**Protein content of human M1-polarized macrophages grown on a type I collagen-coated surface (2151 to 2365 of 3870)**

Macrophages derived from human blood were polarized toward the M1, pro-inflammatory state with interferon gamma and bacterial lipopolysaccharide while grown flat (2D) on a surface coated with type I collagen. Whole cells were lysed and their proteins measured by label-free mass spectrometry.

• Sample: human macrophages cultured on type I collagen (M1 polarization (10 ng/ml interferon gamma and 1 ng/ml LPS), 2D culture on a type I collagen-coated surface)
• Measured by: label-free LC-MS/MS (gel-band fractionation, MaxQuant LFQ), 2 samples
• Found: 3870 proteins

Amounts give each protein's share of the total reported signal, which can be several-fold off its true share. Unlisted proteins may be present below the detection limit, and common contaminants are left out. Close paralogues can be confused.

Gene	Accession	Name	Amount (ppm)
KIAA0930	Q6ICG6	Uncharacterized protein KIAA0930	31
RSL1D1	O76021	Ribosomal L1 domain-containing protein 1	30
DHRS1	Q96LJ7	Dehydrogenase/reductase SDR family member 1	30
CIAO2B	Q9Y3D0	Cytosolic iron-sulfur assembly component 2B	30
ACP5	P13686	Tartrate-resistant acid phosphatase type 5	30
GCC2	Q8IWJ2	GRIP and coiled-coil domain-containing protein 2	30
TIAL1	Q01085	Nucleolysin TIAR	30
TAPBPL	Q9BX59	Tapasin-related protein	30
QNG1	Q5T6V5	Queuosine 5'-phosphate N-glycosylase/hydrolase	30
EIF3H	O15372	Eukaryotic translation initiation factor 3 subunit H	30
MAPKAPK3	Q16644	MAP kinase-activated protein kinase 3	30
ACTL6A	O96019	Actin-like protein 6A	30
CMTM7	Q96FZ5	CKLF-like MARVEL transmembrane domain-containing protein 7	30
KYAT3	Q6YP21	Kynurenine--oxoglutarate transaminase 3	30
RAB43	Q86YS6	Ras-related protein Rab-43	30
LHPP	Q9H008	Phospholysine phosphohistidine inorganic pyrophosphate phosphatase	30
ANKEF1	Q9NU02	Ankyrin repeat and EF-hand domain-containing protein 1	30
CMAS	Q8NFW8	N-acylneuraminate cytidylyltransferase	30
ARL3	P36405	ADP-ribosylation factor-like protein 3	30
EXOC4	Q96A65	Exocyst complex component 4	30
EMC6	Q9BV81	ER membrane protein complex subunit 6	30
FXR1	P51114	RNA-binding protein FXR1	30
ACSF2	Q96CM8	Medium-chain acyl-CoA ligase ACSF2, mitochondrial	30
PPP3CA	Q08209	Protein phosphatase 3 catalytic subunit alpha	30
GPS1	Q13098	COP9 signalosome complex subunit 1	30
NAA15	Q9BXJ9	N-alpha-acetyltransferase 15, NatA auxiliary subunit	30
SF3B6	Q9Y3B4	Splicing factor 3B subunit 6	30
SON	P18583	Protein SON	30
MCCC1	Q96RQ3	Methylcrotonoyl-CoA carboxylase subunit alpha, mitochondrial	30
CLU	P10909	Clusterin	30
TSFM	P43897	Elongation factor Ts, mitochondrial	30
PDE12	Q6L8Q7	2',5'-phosphodiesterase 12	30
ALDH7A1	P49419	Alpha-aminoadipic semialdehyde dehydrogenase	30
GIGYF2	Q6Y7W6	GRB10-interacting GYF protein 2	30
CCAR1	Q8IX12	Cell division cycle and apoptosis regulator protein 1	30
HNRNPDL	O14979	Heterogeneous nuclear ribonucleoprotein D-like	29
MON2	Q7Z3U7	Protein MON2 homolog	29
FUCA2	Q9BTY2	Plasma alpha-L-fucosidase	29
LSM12	Q3MHD2	Protein LSM12	29
KIF1B	Q4R9M9	plus-end-directed kinesin ATPase	29
MTA2	O94776	Metastasis-associated protein MTA2	29
DEF6	Q9H4E7	Differentially expressed in FDCP 6 homolog	29
SPART	Q8N0X7	Spartin	29
UMPS	P11172	Uridine 5'-monophosphate synthase	29
ITCH	Q96J02	E3 ubiquitin-protein ligase Itchy homolog	29
PGGT1B	P53609	Geranylgeranyl transferase type-1 subunit beta	29
IFIT5	Q13325	Interferon-induced protein with tetratricopeptide repeats 5	29
PPIH	O43447	Peptidyl-prolyl cis-trans isomerase H	29
CAPN7	Q9Y6W3	Calpain-7	29
QKI	Q96PU8	KH domain-containing RNA-binding protein QKI	29
BLMH	Q13867	Bleomycin hydrolase	29
KPNA6	O60684	Importin subunit alpha-7	29
ARFGEF2	Q9Y6D5	Brefeldin A-inhibited guanine nucleotide-exchange protein 2	29
COMMD2	Q86X83	COMM domain-containing protein 2	29
MYD88	Q99836	Myeloid differentiation primary response protein MyD88	29
REL	Q04864	Proto-oncogene c-Rel	29
ABCD3	P28288	ATP-binding cassette sub-family D member 3	29
OGT	O15294	UDP-N-acetylglucosamine--peptide N-acetylglucosaminyltransferase 110 kDa subunit	29
RALBP1	Q15311	RalA-binding protein 1	29
VPS41	P49754	Vacuolar protein sorting-associated protein 41 homolog	29
MAPK3	P27361	Mitogen-activated protein kinase 3	29
DENR	O43583	Density-regulated protein	29
PHF5A	Q7RTV0	PHD finger-like domain-containing protein 5A	29
THOP1	P52888	Thimet oligopeptidase	29
TMX3	Q96JJ7	Protein disulfide-isomerase TMX3	29
MAVS	Q7Z434	Mitochondrial antiviral-signaling protein	29
NDUFA12	Q9UI09	NADH dehydrogenase [ubiquinone] 1 alpha subcomplex subunit 12	29
U2SURP	O15042	U2 snRNP-associated SURP motif-containing protein	29
MGAT1	P26572	Alpha-1,3-mannosyl-glycoprotein 2-beta-N-acetylglucosaminyltransferase	28
GPD1L	Q8N335	Glycerol-3-phosphate dehydrogenase 1-like protein	28
PTDSS1	P48651	Phosphatidylserine synthase 1	28
NFXL1	Q6ZNB6	NF-X1-type zinc finger protein NFXL1	28
BRCC3	P46736	Lys-63-specific deubiquitinase BRCC36	28
CLN5	O75503	Bis(monoacylglycero)phosphate synthase CLN5	28
PRKCB	P05771	Protein kinase C beta type	28
DHRS7B	Q6IAN0	Dehydrogenase/reductase SDR family member 7B	28
MCCC2	Q9HCC0	Methylcrotonoyl-CoA carboxylase beta chain, mitochondrial	28
POLR2H	P52434	DNA-directed RNA polymerases I, II, and III subunit RPABC3	28
NEK9	Q8TD19	Serine/threonine-protein kinase Nek9	28
ATP6V0D2	Q8N8Y2	V-type proton ATPase subunit d 2	28
ACAT2	Q9BWD1	Acetyl-CoA acetyltransferase, cytosolic	28
CENPE	Q02224	Centromere-associated protein E	28
PRMT5	O14744	Protein arginine N-methyltransferase 5	28
DNAJC8	O75937	DnaJ homolog subfamily C member 8	28
IFITM1/IFITM2	P13164	Interferon-induced transmembrane protein 1	28
TCEA1	P23193	Transcription elongation factor A protein 1	28
GOLGA2	Q08379	Golgin subfamily A member 2	27
AMDHD2	Q9Y303	N-acetylglucosamine-6-phosphate deacetylase	27
JUP	P14923	Junction plakoglobin	27
TACC1	O75410	Transforming acidic coiled-coil-containing protein 1	27
UBE4A	Q14139	Ubiquitin conjugation factor E4 A	27
SPTLC1	O15269	Serine palmitoyltransferase 1	27
TRAPPC5	Q8IUR0	Trafficking protein particle complex subunit 5	27
CASP3	P42574	Caspase-3	27
GMPPA	Q96IJ6	Mannose-1-phosphate guanylyltransferase regulatory subunit alpha	27
ROCK1	Q13464	Rho-associated protein kinase 1	27
FRYL	O94915	Protein furry homolog-like	27
TOR1B	O14657	Torsin-1B	27
XRN1	Q8IZH2	5'-3' exoribonuclease 1	27
EIF4B	P23588	Eukaryotic translation initiation factor 4B	27
SPRYD4	Q8WW59	SPRY domain-containing protein 4	27
GHDC	Q8N2G8	GH3 domain-containing protein	27
VCPIP1	Q96JH7	Deubiquitinating protein VCPIP1	27
HMOX2	P30519	Heme oxygenase 2	27
ADD3	Q9UEY8	Gamma-adducin	27
NDUFA13	Q9P0J0	NADH dehydrogenase [ubiquinone] 1 alpha subcomplex subunit 13	27
ALG2	Q9H553	Alpha-1,3/1,6-mannosyltransferase ALG2	27
RCC1	P18754	Regulator of chromosome condensation	27
LRCH4	O75427	Leucine-rich repeat and calponin homology domain-containing protein 4	27
NRBP1	Q9UHY1	Nuclear receptor-binding protein	27
RCN1	Q15293	Reticulocalbin-1	27
CYB5A	P00167	Cytochrome b5	26
CASP7	P55210	Caspase-7	26
ELOVL1	Q9BW60	Very long chain fatty acid elongase 1	26
EIF5	P55010	Eukaryotic translation initiation factor 5	26
MYADM	Q96S97	Myeloid-associated differentiation marker	26
CHMP1A	Q9HD42	Charged multivesicular body protein 1a	26
FYB	Q05DE9	FYB protein	26
CSNK2A3/CSNK2A1	Q8NEV1	Casein kinase II subunit alpha 3	26
SCO1	O75880	Protein SCO1 homolog, mitochondrial	26
CDC42BPB	Q9Y5S2	Serine/threonine-protein kinase MRCK beta	26
PIK3CD	O00329	Phosphatidylinositol 4,5-bisphosphate 3-kinase catalytic subunit delta isoform	26
GLS	O94925	Glutaminase kidney isoform, mitochondrial	26
BUD31	P41223	Protein BUD31 homolog	26
CHCHD2/CHCHD2P9	Q9Y6H1	Coiled-coil-helix-coiled-coil-helix domain-containing protein 2	26
RDH14	Q9HBH5	Retinol dehydrogenase 14	26
RPA2	P15927	Replication protein A 32 kDa subunit	26
DPP9	Q86TI2	Dipeptidyl peptidase 9	26
ABCB7	O75027	Iron-sulfur clusters transporter ABCB7, mitochondrial	26
A8K1J3	A8K1J3	UV excision repair protein RAD23	26
POLDIP3	Q9BY77	Polymerase delta-interacting protein 3	26
CC2D1A	Q6P1N0	Coiled-coil and C2 domain-containing protein 1A	26
TRIP11	Q15643	Thyroid receptor-interacting protein 11	26
CPQ	Q9Y646	Carboxypeptidase Q	26
NDUFA6	P56556	NADH dehydrogenase [ubiquinone] 1 alpha subcomplex subunit 6	26
HLA-DQA1	P01909	HLA class II histocompatibility antigen, DQ alpha 1 chain	26
DNAJA2	O60884	DnaJ homolog subfamily A member 2	26
MPST	P25325	3-mercaptopyruvate sulfurtransferase	26
B4DS79	B4DS79	cDNA FLJ56828, highly similar to Adapter-relatedprotein complex 1 beta-1 subunit	26
ASMTL	O95671	Probable bifunctional dTTP/UTP pyrophosphatase/methyltransferase protein	26
STRN	O43815	Striatin	26
TCOF1	Q13428	Treacle protein	26
TBL1XR1	Q9BZK7	F-box-like/WD repeat-containing protein TBL1XR1	25
CTBP1	Q13363	C-terminal-binding protein 1	25
B4DE27	B4DE27	Amino acid transporter	25
ANO10	Q9NW15	Anoctamin-10	25
NDUFS2	O75306	NADH dehydrogenase [ubiquinone] iron-sulfur protein 2, mitochondrial	25
RPS4Y1	P22090	Small ribosomal subunit protein eS4, Y isoform 1	25
BCAT2	O15382	Branched-chain-amino-acid aminotransferase, mitochondrial	25
SLC17A5	Q9NRA2	Sialin	25
FYCO1	Q9BQS8	FYVE and coiled-coil domain-containing protein 1	25
DKC1	O60832	H/ACA ribonucleoprotein complex subunit DKC1	25
COX7A2	P14406	Cytochrome c oxidase subunit 7A2, mitochondrial	25
VPS36	Q86VN1	Vacuolar protein-sorting-associated protein 36	25
MARK2	Q7KZI7	Serine/threonine-protein kinase MARK2	25
SLC25A19	Q9HC21	Mitochondrial thiamine pyrophosphate carrier	25
SMU1	Q2TAY7	WD40 repeat-containing protein SMU1	25
PFDN4	Q9NQP4	Prefoldin subunit 4	25
SPTBN1	Q01082	Spectrin beta chain, non-erythrocytic 1	25
VKORC1	Q9BQB6	Vitamin K epoxide reductase complex subunit 1	25
MAP2K2	P36507	Dual specificity mitogen-activated protein kinase kinase 2	25
WDR37	Q9Y2I8	WD repeat-containing protein 37	25
UBE3A	Q05086	Ubiquitin-protein ligase E3A	25
PIGS	Q96S52	GPI-anchor transamidase component PIGS	25
PPP6R3	Q5H9R7	Serine/threonine-protein phosphatase 6 regulatory subunit 3	25
LEMD2	Q8NC56	LEM domain-containing protein 2	25
USP39	Q53GS9	Ubiquitin carboxyl-terminal hydrolase 39	25
SLC2A6	Q9UGQ3	Solute carrier family 2, facilitated glucose transporter member 6	25
TIMM50	Q3ZCQ8	Mitochondrial import inner membrane translocase subunit TIM50	25
F8A1	P23610	40-kDa huntingtin-associated protein	25
RAB22A	Q9UL26	Ras-related protein Rab-22A	25
ARSB	P15848	Arylsulfatase B	25
MRPL50	Q8N5N7	Large ribosomal subunit protein mL50	25
SURF1	Q15526	Surfeit locus protein 1	25
INPPL1	O15357	Phosphatidylinositol 3,4,5-trisphosphate 5-phosphatase 2	25
SEC24B	O95487	Protein transport protein Sec24B	25
PABPC4	Q13310	Polyadenylate-binding protein 4	25
COX20	Q5RI15	Cytochrome c oxidase assembly protein COX20, mitochondrial	24
SRXN1	Q9BYN0	Sulfiredoxin-1	24
BAK1	Q16611	Bcl-2 homologous antagonist/killer	24
VPS26C	O14972	Vacuolar protein sorting-associated protein 26C	24
TSNAX	Q99598	Translin-associated protein X	24
NUP98	P52948	Nuclear pore complex protein Nup98-Nup96	24
BTF3L4	Q96K17	Transcription factor BTF3 homolog 4	24
NUDCD2	Q8WVJ2	NudC domain-containing protein 2	24
PCYT1A	P49585	Choline-phosphate cytidylyltransferase A	24
RGS19	P49795	Regulator of G-protein signaling 19	24
DST	Q03001	Dystonin	24
PLA2G4A	P47712	Cytosolic phospholipase A2	24
LPCAT3	Q6P1A2	Lysophospholipid acyltransferase 5	24
LPP	Q93052	Lipoma-preferred partner	24
PIR	O00625	Pirin	24
PIP4P1	Q86T03	Type 1 phosphatidylinositol 4,5-bisphosphate 4-phosphatase	24
RETREG3	Q86VR2	Reticulophagy regulator 3	24
SEC62	Q99442	Translocation protein SEC62	24
PAXX	Q9BUH6	Protein PAXX	24
NIPSNAP1	Q9BPW8	Protein NipSnap homolog 1	24
VAMP5	O95183	Vesicle-associated membrane protein 5	24
PANK4	Q9NVE7	4'-phosphopantetheine phosphatase	23
PBDC1	Q9BVG4	Protein PBDC1	23
NAA10	P41227	N-alpha-acetyltransferase 10	23
SYNE3	Q6ZMZ3	Nesprin-3	23
RANBP3	Q9H6Z4	Ran-binding protein 3	23
TIMM13	Q9Y5L4	Mitochondrial import inner membrane translocase subunit Tim13	23
ATP11A	P98196	Phospholipid-transporting ATPase IH	23
RRM2B	Q7LG56	Ribonucleoside-diphosphate reductase subunit M2 B	23
TMEM126A	Q9H061	Transmembrane protein 126A	23
AGO1	Q9UL18	Protein argonaute-1	23
NUP214	P35658	Nuclear pore complex protein Nup214	23
ADPRH	P54922	ADP-ribosylhydrolase ARH1	23
TAF15	Q92804	TATA-binding protein-associated factor 2N	23
TRAPPC1	Q9Y5R8	Trafficking protein particle complex subunit 1	23
DDX24	Q9GZR7	ATP-dependent RNA helicase DDX24	23
MAIP1	Q8WWC4	m-AAA protease-interacting protein 1, mitochondrial	23
ARPIN	Q7Z6K5	Arpin	23